atp8 (ATPase subunit 8) in Vitis vinifera

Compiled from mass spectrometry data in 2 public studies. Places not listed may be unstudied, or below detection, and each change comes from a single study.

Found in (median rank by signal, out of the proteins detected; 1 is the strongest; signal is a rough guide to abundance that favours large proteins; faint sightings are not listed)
• berry mesocarp | #400 of 1400 (1 study)
• leaf (Vitis vinifera with Grapevine red blotch virus) | #880 of 3000 (1 study)
• leaf | #890 of 2900 (1 study)
• young leaf | #970 of 2400 (1 study)
• leaf petiole | #1200 of 3900 (1 study)
• leaf petiole (Vitis vinifera with Grapevine red blotch virus) | #1400 of 4000 (1 study)
• young leaf (Vitis vinifera with Grapevine red blotch virus) | #1300 of 2400 (1 study)